Title: STT3B STT3 oligosaccharyltransferase complex catalytic subunit B in Sus scrofa

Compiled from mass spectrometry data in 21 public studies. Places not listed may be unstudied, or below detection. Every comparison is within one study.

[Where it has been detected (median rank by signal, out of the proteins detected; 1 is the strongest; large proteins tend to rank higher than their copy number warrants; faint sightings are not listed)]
anterior pituitary cells  #310 of 6400 (1 study)
pancreatic ductal organoids  #580 of 8300 (1 study)
endometrium  #600 of 5100 (1 study)
oocytes  #400 of 1700 (1 study)
granulosa cells  #630 of 3700 (2 studies, 390 to 860)
liver  #770 of 5600 (1 study)
pancreas  #960 of 6500 (2 studies, 910 to 1000)
pituitary gland  #1000 of 6400 (1 study)
proximal colon  #780 of 3500 (1 study)
distal colon  #820 of 3200 (1 study)
artery  #700 of 2100 (1 study)
stomach fundus  #770 of 2400 (1 study)
vocal fold  #640 of 1600 (1 study)
lung  #1300 of 6100 (1 study)
duodenum  #1100 of 3500 (1 study)
jejunum  #1100 of 3500 (1 study)
ileum  #1100 of 3300 (1 study)
breast  #940 of 2200 (1 study)
stomach pylorus  #1200 of 3000 (1 study)
lung  #1600 of 4600 (1 study)
cecum  #1500 of 3500 (1 study)
IPEC-J2 cells (Sus scrofa with Salmonella enterica)  #1100 of 2100 (1 study)
IPEC-J2 cells  #1200 of 2000 (1 study)
caudate nucleus  #2000 of 5100 (1 study)
longissimus dorsi muscle  #2100 of 5100 (1 study)
left atrium  #2300 of 5200 (1 study)
kidney  #1900 of 3300 (1 study)
right ventricle  #2600 of 5000 (1 study)
right atrium  #2600 of 5200 (1 study)
left ventricle  #2900 of 5000 (1 study)

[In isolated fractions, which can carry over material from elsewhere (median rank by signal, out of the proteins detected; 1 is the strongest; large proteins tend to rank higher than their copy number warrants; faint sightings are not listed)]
artery, decellularized extracellular matrix  #570 of 2400 (1 study)
gastric parietal cells, stimulation-associated vesicles  #600 of 2400 (1 study)

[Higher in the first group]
6 months vs 0 months old, large-body Lijiang pigs — longissimus dorsi muscle of large-body Lijiang pigs — 1.7x (n=3)